## arf2b – ADP-ribosylation factor, Danio rerio

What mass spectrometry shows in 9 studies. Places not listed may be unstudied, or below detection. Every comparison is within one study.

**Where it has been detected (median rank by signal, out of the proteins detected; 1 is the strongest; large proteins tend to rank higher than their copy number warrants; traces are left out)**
- testis; #170 of 1100 (1 study)
- eye; #250 of 560 (1 study)
- liver; #420 of 700 (1 study)
- heart; #720 of 1200 (1 study)
- gastrointestinal tract; #960 of 1700 (1 study)
- embryo; #1700 of 2700 (2 studies, 920 to 2600)
- atrium; #2600 of 5300 (1 study)
- PAC2 cells; #3000 of 6400 (1 study)
- ventricle; #2700 of 5000 (1 study)

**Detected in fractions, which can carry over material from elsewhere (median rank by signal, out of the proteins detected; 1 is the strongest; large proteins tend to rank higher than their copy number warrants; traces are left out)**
- retina photoreceptors, outer segments; #240 of 1000 (1 study)